Title: Putative MO25-like protein At5g47540 (At5g47540) in Arabidopsis thaliana

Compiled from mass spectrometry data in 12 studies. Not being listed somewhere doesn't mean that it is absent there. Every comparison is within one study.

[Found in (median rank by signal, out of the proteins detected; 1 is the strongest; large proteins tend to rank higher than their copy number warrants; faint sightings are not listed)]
root | rank 940 of 7800 (2 studies, 660 to 1200)
leaf | rank 1900 of 3800 (2 studies, 1500 to 2300)
seed | rank 2800 of 7800 (1 study)
seedling | rank 2600 of 5800 (3 studies, 2000 to 2900)
whole plant | rank 6000 of 10000 (1 study)

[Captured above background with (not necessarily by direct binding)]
streptavidin pull-downs from roots of Arabidopsis thaliana seedlings fed biotin | CASP1-TurboID vs cytosolic TurboID | quantified only in CASP1-TurboID (n=3)
mRACE affinity purifications from Arabidopsis thaliana root cultures | mRACE pull-down of MTF-labelled mitochondria vs wild-type negative control, root cultures | 3.9× (n=3)
streptavidin pull-downs from 5-day-old Arabidopsis thaliana whole seedlings | TurboID-YFP-LTI6b pull-down vs no-bait background control, in Col-0 | quantified only in Col-0 LTI6b bait (n=3)
streptavidin pull-downs from biotin-treated Col-0 seedlings expressing TurboID-YFP-LTI6b vs streptavidin pull-downs from biotin-treated Col-0 seedlings without TurboID construct | TurboID-YFP-LTI6b pull-down vs untagged Col-0 background | quantified only in LTI6b in Col-0 (n=3)
streptavidin pull-downs from biotin-treated rhm1-1 mutant seedlings expressing TurboID-YFP-LTI6b vs streptavidin pull-downs from biotin-treated rhm1-1 mutant seedlings without TurboID construct | TurboID-YFP-LTI6b pull-down vs untagged rhm1-1 background | quantified only in LTI6b in rhm1-1 (n=3)